# Fkbp8 (peptidylprolyl isomerase), Cricetulus griseus

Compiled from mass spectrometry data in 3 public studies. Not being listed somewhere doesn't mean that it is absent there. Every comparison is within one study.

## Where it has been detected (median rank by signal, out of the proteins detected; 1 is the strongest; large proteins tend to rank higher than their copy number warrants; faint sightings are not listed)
* CHO-K1GS cells — rank 640 of 4700 (1 study)
* CHO-K1 cells — rank 1200 of 4400 (3 studies, 610 to 1500)

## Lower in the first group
* stationary phase (168 h) vs exponential growth phase (96 h) [non-antibody-producing CHO-K1GS cells grown in shake-flask culture]: 3.1× (n=4)